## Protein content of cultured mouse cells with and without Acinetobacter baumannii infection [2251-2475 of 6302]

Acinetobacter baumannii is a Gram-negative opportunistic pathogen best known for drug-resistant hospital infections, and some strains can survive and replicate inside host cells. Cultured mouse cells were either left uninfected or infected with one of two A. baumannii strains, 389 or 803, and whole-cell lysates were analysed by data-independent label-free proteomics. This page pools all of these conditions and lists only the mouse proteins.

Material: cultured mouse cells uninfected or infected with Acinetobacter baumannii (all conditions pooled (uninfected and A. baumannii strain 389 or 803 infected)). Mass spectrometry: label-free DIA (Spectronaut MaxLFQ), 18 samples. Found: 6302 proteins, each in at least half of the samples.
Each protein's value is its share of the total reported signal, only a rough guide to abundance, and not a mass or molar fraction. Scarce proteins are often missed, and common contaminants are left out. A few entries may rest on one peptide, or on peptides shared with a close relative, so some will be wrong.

| Rank | Symbol | Protein name | Amount (ppm) |
| --- | --- | --- | --- |
| 2251 | Mroh1 | Maestro heat-like repeat-containing protein family member 1 | 48 |
| 2252 | Cpsf3 | Cleavage and polyadenylation specificity factor subunit 3 | 48 |
| 2253 | Dnmt3a | DNA (cytosine-5)-methyltransferase 3A | 48 |
| 2254 | Mrpl37 | Large ribosomal subunit protein mL37 | 48 |
| 2255 | Ddx54 | ATP-dependent RNA helicase DDX54 | 48 |
| 2256 | Snx4 | Sorting nexin-4 | 48 |
| 2257 | Ndufb3 | NADH dehydrogenase [ubiquinone] 1 beta subcomplex subunit 3 | 48 |
| 2258 | Peds1 | Plasmanylethanolamine desaturase 1 | 48 |
| 2259 | Clip1 | CAP-Gly domain-containing linker protein 1 | 48 |
| 2260 | Ifi204 | Interferon-activable protein 204 | 48 |
| 2261 | Atp1a3 | Sodium/potassium-transporting ATPase subunit alpha-3 | 48 |
| 2262 | Nbeal2 | Neurobeachin-like protein 2 | 48 |
| 2263 | Comtd1 | Catechol O-methyltransferase domain-containing protein 1 | 48 |
| 2264 | Pofut2 | GDP-fucose protein O-fucosyltransferase 2 | 48 |
| 2265 | Chmp3 | Charged multivesicular body protein 3 | 48 |
| 2266 | Sun2 | SUN domain-containing protein 2 | 48 |
| 2267 | Exosc5 | Exosome complex component RRP46 | 48 |
| 2268 | Agfg1 | Arf-GAP domain and FG repeat-containing protein 1 | 48 |
| 2269 | Mrps22 | Small ribosomal subunit protein mS22 | 48 |
| 2270 | Colec12 | Collectin-12 | 48 |
| 2271 | Tap2 | Antigen peptide transporter 2 | 48 |
| 2272 | Cnpy4 | Protein canopy homolog 4 | 47 |
| 2273 | Eif4g3 | Eukaryotic translation initiation factor 4 gamma, 3 | 47 |
| 2274 | Dimt1 | Dimethyladenosine transferase | 47 |
| 2275 | Mrps5 | Small ribosomal subunit protein uS5m | 47 |
| 2276 | Nipsnap2 | Glioblastoma amplified sequence | 47 |
| 2277 | Sptlc2 | Serine palmitoyltransferase 2 | 47 |
| 2278 | P3h1 | Prolyl 3-hydroxylase 1 | 47 |
| 2279 | Lsm6 | U6 snRNA-associated Sm-like protein LSm6 | 47 |
| 2280 | Surf6 | Surfeit locus protein 6 | 47 |
| 2281 | Ptpn7 | Tyrosine-protein phosphatase non-receptor type 7 | 47 |
| 2282 | Psmg1 | Proteasome assembly chaperone 1 | 47 |
| 2283 | Itsn2 | Intersectin 2 | 47 |
| 2284 | Nqo2 | Ribosyldihydronicotinamide dehydrogenase [quinone] | 47 |
| 2285 | H2ac21 | Histone H2A type 2-B | 47 |
| 2286 | Ermp1 | Endoplasmic reticulum metallopeptidase 1 | 47 |
| 2287 | Btk | Tyrosine-protein kinase BTK | 47 |
| 2288 | Ppt2 | Lysosomal thioesterase PPT2 | 47 |
| 2289 | Man2a1 | Alpha-mannosidase 2 | 47 |
| 2290 | Clpp | ATP-dependent Clp protease proteolytic subunit, mitochondrial | 46 |
| 2291 | Gmpr2 | GMP reductase 2 | 46 |
| 2292 | Aars2 | Alanine--tRNA ligase, mitochondrial | 46 |
| 2293 | Pdhx | Pyruvate dehydrogenase protein X component, mitochondrial | 46 |
| 2294 | Coa3 | Cytochrome c oxidase assembly factor 3 homolog, mitochondrial | 46 |
| 2295 | Galnt2 | Polypeptide N-acetylgalactosaminyltransferase 2 | 46 |
| 2296 | Vps18 | Vacuolar protein sorting-associated protein 18 homolog | 46 |
| 2297 | Pxn | Paxillin | 46 |
| 2298 | Gmds | GDP-mannose 4,6 dehydratase | 46 |
| 2299 | Nipsnap1 | Protein NipSnap homolog 1 | 46 |
| 2300 | Rbm15 | RNA-binding protein 15 | 46 |
| 2301 | Babam2 | BRISC and BRCA1-A complex member 2 | 46 |
| 2302 | Chaf1b | Chromatin assembly factor 1 subunit B | 46 |
| 2303 | Atl2 | Atlastin-2 | 46 |
| 2304 | Rtn3 | Reticulon-3 | 46 |
| 2305 | Csnk2b | Casein kinase II subunit beta | 46 |
| 2306 | Pum3 | Pumilio homolog 3 | 46 |
| 2307 | Cep250 | Centrosome-associated protein CEP250 | 46 |
| 2308 | Sp140 | Sp140 nuclear body protein | 46 |
| 2309 | Cep55 | Centrosomal protein of 55 kDa | 46 |
| 2310 | Nudcd1 | NudC domain-containing protein 1 | 46 |
| 2311 | Gak | Cyclin-G-associated kinase | 46 |
| 2312 | Dnajc2 | DnaJ homolog subfamily C member 2 | 46 |
| 2313 | Thoc2 | THO complex subunit 2 | 46 |
| 2314 | Ppfibp1 | Liprin-beta-1 | 46 |
| 2315 | Vac14 | Protein VAC14 homolog | 46 |
| 2316 | Acadsb | Short/branched chain specific acyl-CoA dehydrogenase, mitochondrial | 46 |
| 2317 | Ca13 | Carbonic anhydrase 13 | 45 |
| 2318 | P4ha2 | Prolyl 4-hydroxylase subunit alpha-2 | 45 |
| 2319 | Nek9 | Serine/threonine-protein kinase Nek9 | 45 |
| 2320 | Cpd | Carboxypeptidase D | 45 |
| 2321 | Ppp2r5a | Serine/threonine-protein phosphatase 2A 56 kDa regulatory subunit alpha isoform | 45 |
| 2322 | Ubqln2 | Ubiquilin-2 | 45 |
| 2323 | Amfr | E3 ubiquitin-protein ligase AMFR | 45 |
| 2324 | C130026I21Rik | RIKEN cDNA C130026I21 gene | 45 |
| 2325 | Ppp1r21 | Protein phosphatase 1 regulatory subunit 21 | 45 |
| 2326 | Acp6 | Lysophosphatidic acid phosphatase type 6 | 45 |
| 2327 | Usp19 | Ubiquitin carboxyl-terminal hydrolase 19 | 45 |
| 2328 | Sptlc1 | Serine palmitoyltransferase 1 | 45 |
| 2329 | Rpp30 | Ribonuclease P protein subunit p30 | 45 |
| 2330 | Abhd14b | Putative protein-lysine deacylase ABHD14B | 45 |
| 2331 | Lsm4 | U6 snRNA-associated Sm-like protein LSm4 | 45 |
| 2332 | Heatr3 | HEAT repeat-containing protein 3 | 45 |
| 2333 | Ppp6r3 | Serine/threonine-protein phosphatase 6 regulatory subunit 3 | 45 |
| 2334 | Edc3 | Enhancer of mRNA-decapping protein 3 | 45 |
| 2335 | Rrp15 | RRP15-like protein | 45 |
| 2336 | Septin8 | Septin-8 | 45 |
| 2337 | Ube2d1 | Ubiquitin-conjugating enzyme E2 D1 | 45 |
| 2338 | Golph3 | Golgi phosphoprotein 3 | 45 |
| 2339 | Ppa2 | Inorganic pyrophosphatase 2, mitochondrial | 45 |
| 2340 | Gpaa1 | GPI-anchor transamidase component GPAA1 | 45 |
| 2341 | Vps51 | Vacuolar protein sorting-associated protein 51 homolog | 45 |
| 2342 | Mrps15 | Small ribosomal subunit protein uS15m | 45 |
| 2343 | Cryzl1 | Quinone oxidoreductase-like protein 1 | 45 |
| 2344 | Ilkap | Integrin-linked kinase-associated serine/threonine phosphatase 2C | 44 |
| 2345 | Hmbs | Porphobilinogen deaminase | 44 |
| 2346 | Nmi | N-myc-interactor | 44 |
| 2347 | Son | Son DNA binding protein | 44 |
| 2348 | Mrpl19 | Large ribosomal subunit protein bL19m | 44 |
| 2349 | FRRS1 | Ferric-chelate reductase 1 | 44 |
| 2350 | Stk38 | Serine/threonine-protein kinase 38 | 44 |
| 2351 | Cuta | Protein CutA | 44 |
| 2352 | Tnip3 | TNFAIP3-interacting protein 3 | 44 |
| 2353 | Zcchc8 | Zinc finger CCHC domain-containing protein 8 | 44 |
| 2354 | Lrrc25 | Leucine-rich repeat-containing protein 25 | 44 |
| 2355 | Dock7 | Dedicator of cytokinesis protein 7 | 44 |
| 2356 | Atad1 | Outer mitochondrial transmembrane helix translocase | 44 |
| 2357 | Vps11 | Vacuolar protein sorting-associated protein 11 homolog | 44 |
| 2358 | Efl1 | Elongation factor-like GTPase 1 | 44 |
| 2359 | Polr2c | DNA-directed RNA polymerase II subunit RPB3 | 44 |
| 2360 | Noc2l | Nucleolar complex protein 2 homolog | 44 |
| 2361 | Npepl1 | Probable aminopeptidase NPEPL1 | 44 |
| 2362 | Ppp1r10 | Serine/threonine-protein phosphatase 1 regulatory subunit 10 | 44 |
| 2363 | Cdk9 | Cyclin-dependent kinase 9 | 44 |
| 2364 | Smarcb1 | SWI/SNF-related matrix-associated actin-dependent regulator of chromatin subfamily B member 1 | 44 |
| 2365 | Smpdl3b | Acid sphingomyelinase-like phosphodiesterase 3b | 44 |
| 2366 | Pik3r4 | Phosphoinositide 3-kinase regulatory subunit 4 | 44 |
| 2367 | H2-L | H-2 class I histocompatibility antigen, L-D alpha chain | 44 |
| 2368 | Romo1 | Reactive oxygen species modulator 1 | 44 |
| 2369 | Rbmxl1 | RNA binding motif protein, X-linked-like-1 | 44 |
| 2370 | Parvb | Beta-parvin | 44 |
| 2371 | Plekha2 | Pleckstrin homology domain-containing family A member 2 | 44 |
| 2372 | Flot2 | Flotillin-2 | 44 |
| 2373 | Ctsl | Procathepsin L | 44 |
| 2374 | Ociad1 | OCIA domain-containing protein 1 | 44 |
| 2375 | Cpt2 | Carnitine O-palmitoyltransferase 2, mitochondrial | 44 |
| 2376 | Ei24 | Etoposide-induced protein 2.4 | 44 |
| 2377 | Tbca | Tubulin-specific chaperone A | 44 |
| 2378 | Nop53 | Ribosome biogenesis protein NOP53 | 44 |
| 2379 | Tbrg4 | FAST kinase domain-containing protein 4 | 44 |
| 2380 | Gtf2f1 | General transcription factor IIF subunit 1 | 44 |
| 2381 | Psmg3 | Proteasome assembly chaperone 3 | 44 |
| 2382 | Seh1l | Nucleoporin SEH1 | 44 |
| 2383 | Cryz | Quinone oxidoreductase | 44 |
| 2384 | Dpy30 | Protein dpy-30 homolog | 44 |
| 2385 | Ppp1cb | Serine/threonine-protein phosphatase PP1-beta catalytic subunit | 44 |
| 2386 | Nme3 | Nucleoside diphosphate kinase 3 | 43 |
| 2387 | Junb | Transcription factor JunB | 43 |
| 2388 | Nup107 | Nuclear pore complex protein Nup107 | 43 |
| 2389 | Rhot1 | Mitochondrial Rho GTPase 1 | 43 |
| 2390 | Naa30 | N-alpha-acetyltransferase 30 | 43 |
| 2391 | Tanc1 | Protein TANC1 | 43 |
| 2392 | Pola2 | DNA polymerase alpha subunit B | 43 |
| 2393 | Snrpb2 | U2 small nuclear ribonucleoprotein B'' | 43 |
| 2394 | Gpd1l | Glycerol-3-phosphate dehydrogenase 1-like protein | 43 |
| 2395 | Maff | Transcription factor MafF | 43 |
| 2396 | Pla2g15 | Lysosomal phospholipase A and acyltransferase | 43 |
| 2397 | Cdc73 | Parafibromin | 43 |
| 2398 | Prune2 | Protein prune homolog 2 | 43 |
| 2399 | Bcl2l13 | Bcl-2-like protein 13 | 43 |
| 2400 | Eri1 | 3'-5' exoribonuclease 1 | 43 |
| 2401 | Sec62 | Translocation protein SEC62 | 43 |
| 2402 | Nrp2 | Neuropilin-2 | 43 |
| 2403 | Vps37c | Vacuolar protein sorting-associated protein 37C | 43 |
| 2404 | Emd | Emerin | 43 |
| 2405 | Las1l | Ribosomal biogenesis protein LAS1L | 43 |
| 2406 | Xrn1 | 5'-3' exoribonuclease 1 | 43 |
| 2407 | Ccar1 | Cell division cycle and apoptosis regulator protein 1 | 43 |
| 2408 | Kif2a | Kinesin-like protein KIF2A | 43 |
| 2409 | Rufy1 | RUN and FYVE domain-containing protein 1 | 43 |
| 2410 | Rpa2 | Replication protein A 32 kDa subunit | 43 |
| 2411 | Pde12 | 2',5'-phosphodiesterase 12 | 43 |
| 2412 | Dhx8 | ATP-dependent RNA helicase DHX8 | 43 |
| 2413 | Spdl1 | Protein Spindly | 43 |
| 2414 | Ncdn | Neurochondrin | 43 |
| 2415 | Mrps30 | Large ribosomal subunit protein mL65 | 43 |
| 2416 | Nadk | NAD kinase | 43 |
| 2417 | Ccdc88b | Coiled-coil domain-containing protein 88B | 43 |
| 2418 | Mycbp | c-Myc-binding protein | 43 |
| 2419 | Hagh | Hydroxyacylglutathione hydrolase, mitochondrial | 43 |
| 2420 | Irf2bpl | Probable E3 ubiquitin-protein ligase IRF2BPL | 43 |
| 2421 | Exosc9 | Exosome complex component RRP45 | 43 |
| 2422 | Smap2 | Stromal membrane-associated protein 2 | 43 |
| 2423 | Ppme1 | Protein phosphatase methylesterase 1 | 43 |
| 2424 | Cttnbp2nl | CTTNBP2 N-terminal-like protein | 43 |
| 2425 | Pspc1 | Paraspeckle component 1 | 43 |
| 2426 | Bicd2 | Protein bicaudal D homolog 2 | 43 |
| 2427 | Mrps27 | Small ribosomal subunit protein mS27 | 43 |
| 2428 | Usp7 | Ubiquitin carboxyl-terminal hydrolase 7 | 42 |
| 2429 | Mbd3 | Methyl-CpG-binding domain protein 3 | 42 |
| 2430 | Endod1 | Endonuclease domain-containing 1 protein | 42 |
| 2431 | Pcyox1l | Prenylcysteine oxidase 1-like | 42 |
| 2432 | Zfp36 | mRNA decay activator protein ZFP36 | 42 |
| 2433 | Acbd3 | Golgi resident protein GCP60 | 42 |
| 2434 | Slc30a7 | Zinc transporter 7 | 42 |
| 2435 | Tlr7 | Toll-like receptor 7 | 42 |
| 2436 | Dhdh | Trans-1,2-dihydrobenzene-1,2-diol dehydrogenase | 42 |
| 2437 | Elp1 | Elongator complex protein 1 | 42 |
| 2438 | Pym1 | Partner of Y14 and mago | 42 |
| 2439 | Man2b2 | Epididymis-specific alpha-mannosidase | 42 |
| 2440 | Anpep | Aminopeptidase N | 42 |
| 2441 | Scarb1 | Scavenger receptor class B member 1 | 42 |
| 2442 | Map7d1 | MAP7 domain-containing protein 1 | 42 |
| 2443 | Rpe | Ribulose-phosphate 3-epimerase | 42 |
| 2444 | Ube4b | Ubiquitin conjugation factor E4 B | 42 |
| 2445 | Acot2 | Acyl-coenzyme A thioesterase 2, mitochondrial | 42 |
| 2446 | Fli1 | Friend leukemia integration 1 transcription factor | 42 |
| 2447 | Sec63 | Translocation protein SEC63 homolog | 42 |
| 2448 | Ifi44 | Interferon-induced protein 44 | 42 |
| 2449 | Tmem11 | Transmembrane protein 11, mitochondrial | 42 |
| 2450 | Gmfg | Glia maturation factor gamma | 42 |
| 2451 | Nsa2 | Ribosome biogenesis protein NSA2 homolog | 42 |
| 2452 | Gins1 | DNA replication complex GINS protein PSF1 | 42 |
| 2453 | Rasa1 | RAS p21 protein activator 1 | 42 |
| 2454 | Serpinb9 | Leukocyte elastase inhibitor | 42 |
| 2455 | Smap1 | Stromal membrane-associated protein 1 | 42 |
| 2456 | Rbm5 | RNA-binding protein 5 | 41 |
| 2457 | Mak16 | Protein MAK16 homolog | 41 |
| 2458 | Ech1 | Delta(3,5)-Delta(2,4)-dienoyl-CoA isomerase, mitochondrial | 41 |
| 2459 | Crnkl1 | Crooked neck-like protein 1 | 41 |
| 2460 | Plxna1 | Plexin-A1 | 41 |
| 2461 | Xpot | Exportin-T | 41 |
| 2462 | Pmpca | Mitochondrial-processing peptidase subunit alpha | 41 |
| 2463 | Stag1 | Cohesin subunit SA-1 | 41 |
| 2464 | Tkfc | Triokinase/FMN cyclase | 41 |
| 2465 | Myh10 | Myosin-10 | 41 |
| 2466 | Parvg | Gamma-parvin | 41 |
| 2467 | Elac2 | Zinc phosphodiesterase ELAC protein 2 | 41 |
| 2468 | Bms1 | BMS1 homolog, ribosome assembly protein (Yeast) | 41 |
| 2469 | Ralgapa2 | Ral GTPase-activating protein subunit alpha-2 | 41 |
| 2470 | Atp6ap1 | V-type proton ATPase subunit S1 | 41 |
| 2471 | Acta1 | Actin, alpha skeletal muscle | 41 |
| 2472 | Q91V76 | Ester hydrolase C11orf54 homolog | 41 |
| 2473 | Vps52 | Vacuolar protein sorting-associated protein 52 homolog | 41 |
| 2474 | Creld2 | Protein disulfide isomerase Creld2 | 41 |
| 2475 | Washc4 | WASH complex subunit 4 | 41 |